# ubh-3 Ubiquitin carboxyl-terminal hydrolase, Caenorhabditis elegans

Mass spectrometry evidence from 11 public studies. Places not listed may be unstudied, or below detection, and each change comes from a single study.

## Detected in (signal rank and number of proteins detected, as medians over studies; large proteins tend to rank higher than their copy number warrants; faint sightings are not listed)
embryo	no. 1100 of 1900 (1 study)
whole body	no. 2300 of 4900 (4 studies, 1200 to 3500)
whole organism	no. 2300 of 4500 (3 studies, 1700 to 3000)
dauer larva	no. 2100 of 3100 (1 study)
larva	no. 2200 of 3300 (1 study)
whole animal	no. 2600 of 4300 (1 study)
young adult	no. 2900 of 5400 (1 study)

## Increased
whole adult C. elegans worms | daf-2(e1370) vs wild type, both at day 15 of adulthood | quantified only in daf-2 day 15 (n=4)

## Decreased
whole adult C. elegans worms | day 15 vs day 1 of adulthood, wild type | quantified only in WT day 1 (n=4)